Title: Methionine--tRNA ligase, cytoplasmic (5565077) in Aedes aegypti

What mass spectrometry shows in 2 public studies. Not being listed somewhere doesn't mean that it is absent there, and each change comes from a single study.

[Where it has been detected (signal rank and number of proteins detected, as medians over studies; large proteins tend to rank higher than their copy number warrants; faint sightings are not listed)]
testis (Aedes aegypti with Wolbachia pipientis)	rank 540 of 2400 (1 study)
embryo (Aedes aegypti with Wolbachia pipientis)	rank 360 of 1000 (1 study)
Aag-2 cells	rank 810 of 1400 (1 study)